**Os06g0265000, Asparagine synthetase [glutamine-hydrolyzing] 2 in Oryza sativa**

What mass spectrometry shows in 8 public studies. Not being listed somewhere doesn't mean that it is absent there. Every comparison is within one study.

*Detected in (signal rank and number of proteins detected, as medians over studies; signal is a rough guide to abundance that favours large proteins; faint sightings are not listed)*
• anther: rank 790 of 1700 (1 study)
• shoot: rank 1600 of 4300 (1 study)
• shoot (Oryza sativa with Rhizoctonia solani): rank 1600 of 4300 (1 study)
• leaf (Oryza sativa with Magnaporthe oryzae): rank 1400 of 2300 (1 study)
• leaf: rank 2500 of 7500 (5 studies, 1100 to 4900)
• seed: rank 2400 of 6000 (1 study)
• seedling: rank 2000 of 4200 (1 study)